## CELE_R06C1.4 (RRM domain-containing protein), Caenorhabditis elegans

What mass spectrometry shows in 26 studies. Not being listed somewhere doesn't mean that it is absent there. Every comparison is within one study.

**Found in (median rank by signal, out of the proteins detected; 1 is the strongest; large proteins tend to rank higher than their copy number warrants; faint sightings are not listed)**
young adult | rank 310 of 3000 (2 studies, 270 to 350)
whole body | rank 400 of 4700 (7 studies, 210 to 1500)
larva | rank 360 of 3300 (1 study)
intestine | rank 360 of 2100 (1 study)
adult worm | rank 420 of 2100 (1 study)
whole organism | rank 620 of 4500 (5 studies, 300 to 2300)
whole worm | rank 380 of 1400 (1 study)
dauer larva | rank 800 of 3100 (1 study)
gonad | rank 800 of 2500 (1 study)
whole animal | rank 1300 of 4700 (4 studies, 1000 to 2900)
L4 larva | rank 840 of 1700 (1 study)
embryo | rank 1100 of 1900 (1 study)

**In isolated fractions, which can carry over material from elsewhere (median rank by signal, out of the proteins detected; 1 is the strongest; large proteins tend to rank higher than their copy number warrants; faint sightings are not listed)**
whole-animal lysate, soluble fraction | rank 230 of 4000 (1 study)
larva, soluble fraction | rank 230 of 790 (1 study)

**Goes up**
L3 larvae (exiting dauer) vs dauer larvae, in whole daf-2(e1370) mutant Caenorhabditis elegans larvae: 3.9x (n=3)
day 5 vs day 1 of adulthood, wild type, in whole adult C. elegans worms: 2x (n=4)
daf-2(e1370) vs wild type, both at day 15 of adulthood, in whole adult C. elegans worms: 2.7x (n=4)

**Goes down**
adult day 10 vs adult day 1, in single whole adult Caenorhabditis elegans worms: 1.9x (n=10)
adult day 10 vs adult day 5, in single whole adult Caenorhabditis elegans worms: 2.2x (n=10)

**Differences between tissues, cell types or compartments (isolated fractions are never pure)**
gonad vs intestine, single-worm tissue, in Caenorhabditis elegans: 4.5x lower (n=6)
gonad vs intestine, tissue pooled from five worms, in Caenorhabditis elegans: 8.4x lower (n=4)
gonad vs intestine, in Caenorhabditis elegans: 3.5x lower (n=3)